**Caenorhabditis elegans B0205.13 – NADH dehydrogenase [ubiquinone] 1 alpha subcomplex subunit 1**

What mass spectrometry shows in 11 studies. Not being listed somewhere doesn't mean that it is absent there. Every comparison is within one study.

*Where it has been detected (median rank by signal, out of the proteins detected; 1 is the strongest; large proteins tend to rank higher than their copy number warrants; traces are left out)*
  whole organism | rank 1100 of 4200 (2 studies)
  whole animal | rank 2100 of 4700 (2 studies, 2000 to 2100)
  L4 larva | rank 3500 of 6000 (1 study)
  young adult | rank 3800 of 5400 (1 study)

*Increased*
  whole L1 larvae of Caenorhabditis elegans (wild type N2); UV-B (60 mJ/cm2, 6 h) vs mock treatment: 19x (n=5)
  whole L1 larvae of Caenorhabditis elegans lin-52(n771) mutants; UV-B (60 mJ/cm2, 6 h) vs mock treatment: 17x (n=5)
  whole adult C. elegans worms; day 5 vs day 1 of adulthood, wild type: 1.7x (n=4)
  whole adult C. elegans worms; day 15 vs day 1 of adulthood, wild type: 1.9x (n=4)
  whole adult C. elegans worms; daf-2(e1370) vs wild type, both at day 15 of adulthood: 2.2x (n=4)
  whole adult Caenorhabditis elegans worms fed E. coli HT115; adult day 12 vs adult day 2, both control RNAi: 2.5x (n=5)
  whole adult Caenorhabditis elegans worms at day 2; ptl-1(ok621) knockout vs wild type: 2.2x (n=3)
  whole adult wild-type Caenorhabditis elegans worms; 15 °C vs 20 °C, both vehicle control (HCl): 3.8x (n=4)
  1-day-old adult Caenorhabditis elegans sek-1 mutant worms; cisplatin (300 ug/ml, 6 h) vs untreated, in sek-1 mutants: 1.5x (n=4)

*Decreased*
  whole adult Caenorhabditis elegans worms fed E. coli HT115; tif-1A RNAi vs control RNAi at adult day 12: 1.5x (n=5)
  whole adult Caenorhabditis elegans worms fed E. coli HT115; ncl-1 RNAi vs control RNAi at adult day 2: 1.6x (n=5)
  whole adult Caenorhabditis elegans worms fed E. coli HT115; ncl-1 RNAi vs control RNAi at adult day 6: 6.8x (n=5)
  whole adult Caenorhabditis elegans worms fed E. coli HT115; ncl-1 RNAi vs control RNAi at adult day 12: 2.1x (n=5)